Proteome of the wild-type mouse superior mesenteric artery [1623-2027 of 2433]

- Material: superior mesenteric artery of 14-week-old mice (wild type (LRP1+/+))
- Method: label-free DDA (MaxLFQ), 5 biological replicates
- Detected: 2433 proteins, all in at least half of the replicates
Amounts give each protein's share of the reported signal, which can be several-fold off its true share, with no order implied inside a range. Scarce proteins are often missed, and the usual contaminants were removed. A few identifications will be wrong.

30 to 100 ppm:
- 4930523C07Rik
- Aars1
- Abcb1a
- Abcc1
- Abce1
- Ablim1
- Acad8
- Acat2
- Acbd3
- Acot11
- Adam17
- Agl
- Ahsa1
- Ahsg
- Akap12
- Alcam
- Antxr2
- Ap1m1
- Apeh
- App
- Arih1
- Armc1
- Atad1
- Atad3a
- Atp13a1
- Blvra
- Bst2
- Cacybp
- Cadm3
- Caprin1
- Card19
- Carhsp1
- Ccar1
- Chmp2a
- Clcc1
- Clic1
- Cltb
- Cnpy2
- Cnpy4
- Col19a1
- Col28a1
- Cops5
- Coq6
- Cox6a1
- Cpe
- Cpne2
- Cpq
- Crispld2
- Cryz
- Cryzl2
- Csnk2b
- Ctbp1
- Ctbp2
- Cul1
- Cul5
- Cyp1b1
- Daam1
- Dcakd
- Dctn4
- Ddx3y
- Dhrs7b
- Dhx15
- Dlg1
- Dnaja1
- Dnajb11
- Dnajb6
- Dnajc1
- Dpp3
- Drap1
- Dst
- Ece1
- Ecpas
- Efna5
- Egfr
- Eif1
- Eif1ax
- Eif3f
- Eif3m
- Eif4b
- Eif4e
- Eif5b
- Emc4
- Emilin2
- Enpp6
- Epn1
- Erc1
- Ewsr1
- Fabp3
- Faf2
- Fah
- Fam234a
- Fbl
- Fcgr2
- Fech
- Fis1
- Folr2
- Fxr1
- G3bp2
- Gbp2
- Ggt5
- Gmppa
- Golga7
- Gpc4
- Gpd1l
- Gprc5a
- Gpx4
- Gspt1
- Gstt3
- Hacd2
- Hexa
- Hpcal1
- Hprt1
- Icam1
- Ighg1
- Ilf3
- Inpp5k
- Irgm1
- Islr
- Isoc2a
- Itga6
- Itgam
- Itih3
- Itih4
- Itm2b
- Itpr3
- Jup
- Kng1
- Kpna3
- Ktn1
- L1cam
- Lancl2
- Lars1
- Lbp
- Lgals3
- Lrrc17
- Lrrfip1
- Lypd8l
- Map1a
- Map3k20
- Mapre3
- Mat2a
- Mccc2
- Me3
- Metap2
- Mff
- Mfn2
- Mical2
- Mlycd
- Mmrn2
- Mob2
- Mrc2
- Mrgprf
- Msra
- mt-Nd2
- Mthfd1l
- Mtor
- Mustn1
- Mxra7
- Mydgf
- Napa
- Naxe
- Ncbp1
- Ndufs8
- Nefm
- Nek9
- Nemp1
- Nif3l1
- Nipsnap3b
- Nit2
- Nmt1
- Nomo1
- Nos3
- Nqo1
- Nudt21
- Numa1
- Ostc
- Otub1
- P3h1
- Paics
- Pals2
- Parp3
- Pcdh7
- Pde3a
- Pdk3
- Pdp1
- Pi4ka
- Pigt
- Pin1
- Pip4k2a
- Plgrkt
- Pofut1
- Pon1
- Ppa1
- Ppp1ca
- Ppp2r5e
- Ppp3ca
- Preb
- Prkaa1
- Prkag1
- Prkar2a
- Prps1
- Pttg1ip
- Pzp
- Rab12
- Rab22a
- Rab27b
- Rab31
- Rarres2
- Rbpms
- Rcn2
- Rheb
- Rmdn1
- Rmdn3
- Rnh1
- Ror1
- Rprd1b
- Rps12
- Rtn4ip1
- Rusf1
- Sae1
- Sbds
- Scfd1
- Serpinb6b
- Serpind1
- Serpinf2
- Sf3a1
- Sf3a2
- Sf3b1
- Sfrp1
- Sh3glb2
- Skic3
- Slc12a9
- Slc27a1
- Slc27a4
- Slc2a4
- Slco2a1
- Smarcc2
- Smc1a
- Smc3
- Smoc1
- Smu1
- Snrnp70
- Snrpa1
- Snrpb2
- Snx2
- Snx5
- Snx6
- Sord
- Sorl1
- Spg21
- Src
- Srprb
- Srsf4
- Srsf5
- Stag2
- Stat3
- Stbd1
- Sts
- Stx2
- Stx7
- Sugt1
- Sun1
- Syn2
- Syngr3
- Tap1
- Tfam
- Thbd
- Thsd4
- Timm44
- Timp3
- Tiprl
- Tjp2
- Tmem19
- Tmem245
- Tmem30a
- Tmem47
- Tmod1
- Tmx2
- Tnpo1
- Top2b
- Trim47
- Tsnax
- Ttll12
- Twf2
- U2af2
- Uba2
- Upf1
- Vasn
- Vbp1
- Vnn1
- Vps4b
- Wfs1
- Xpnpep1
- Xpnpep2

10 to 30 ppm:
- Abcc9
- Abcd3
- Acyp1
- Acyp2
- Adgre5
- Aldh18a1
- Alg9
- Arhgef17
- Arhgef7
- C1qc
- Cbr4
- Cd14
- Cd163
- Cemip2
- Col5a1
- Cpa3
- Crkl
- Cyp27a1
- Dbnl
- Dcps
- Ddx6
- Dgat1
- Dnajc10
- Dnajc13
- Efr3a
- Eif4g1
- Eif5
- Emc8
- Epb41l3
- Ezr
- Farsa
- Fgf2
- Fkbp3
- Fkbp7
- Fstl1
- Gas6
- Hccs
- Hcfc1
- Hdhd2
- Hsd17b8
- Ide
- Ilvbl
- Itga11
- Itga2b
- Kank1
- Lima1
- Lmf1
- Lnpk
- Lyn
- Man2c1
- Map7d1
- Mcpt4
- Micos13
- Mug1
- Nhlrc2
- Nox4
- Nucb1
- Nup155
- Ociad1
- P01878, Ig alpha chain C region
- P03987, Ig gamma-3 chain C region
- Pcyt1a
- Pdhx
- Pdpr
- Plcb3
- Ppp1r9b
- Prkca
- Psmd8
- Psmd9
- Ptges2
- Ptpn1
- Q8C3W1, Uncharacterized protein C1orf198 homolog
- QNG1
- Ranbp2
- Rbm39
- Rbp4
- Reep3
- Retn
- Rhbdf1
- Samhd1
- Sec23ip
- Serpine2
- Sf3a3
- Sf3b2
- Sf3b6
- Sirpa
- Slc2a3
- Slc8a1
- Slc8a2
- Slit3
- Snrnp40
- Snx12
- Specc1
- Spp2
- Srm
- Srrt
- Suox
- Swap70
- Syne1
- Tgoln1
- Th
- Thop1
- Tmem119
- Tmem214
- Tmtc3
- Tpr
- Trap1
- Tspan7
- Uba5
- Ubxn1
- Ugt1a6